Triticum aestivum LOC100873128 (Large ribosomal subunit protein uL18 C-terminal eukaryotes domain-containing protein)

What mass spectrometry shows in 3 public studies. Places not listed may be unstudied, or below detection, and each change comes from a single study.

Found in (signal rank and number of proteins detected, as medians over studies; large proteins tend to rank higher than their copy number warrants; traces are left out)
- starchy endosperm; rank 190 of 830 (1 study)
- aleurone; rank 200 of 810 (1 study)
- endosperm transfer cells; rank 320 of 900 (1 study)
- root; rank 930 of 6100 (1 study)
- leaf; rank 960 of 4100 (1 study)